Effect of dietary copper depletion on polar metabolites in human SEM leukemia cells from the skull of xenografted mice

Mice carrying human SEM leukemia xenografts were fed either a copper-deficient diet with zinc acetate in the drinking water, or a copper-replete diet with plain sucrose water. Zinc limits copper absorption, and copper is needed for mitochondrial complex IV. Leukemia cells were recovered from the skull, representing central nervous system disease, and polar metabolites were measured by targeted HILIC LC-MS.

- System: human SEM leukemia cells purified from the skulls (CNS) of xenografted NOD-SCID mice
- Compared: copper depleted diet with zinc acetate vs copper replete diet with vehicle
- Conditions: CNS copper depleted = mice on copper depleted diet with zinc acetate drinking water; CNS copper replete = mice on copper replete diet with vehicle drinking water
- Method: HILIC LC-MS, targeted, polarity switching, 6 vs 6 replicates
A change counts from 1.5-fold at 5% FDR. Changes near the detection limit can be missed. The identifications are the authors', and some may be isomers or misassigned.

Of 81 compounds compared, 1 was higher and none lower in “CNS copper depleted” than in “CNS copper replete”.

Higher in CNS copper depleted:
- Methionine	2.1x, q=0.02

Methionine was the one metabolite listed as differing, and it was higher under copper depletion. Splenic leukemia cells from the same copper-depleted mice did not show the same rise. The treatment combines a low-copper diet with zinc loading, so the two effects cannot be separated.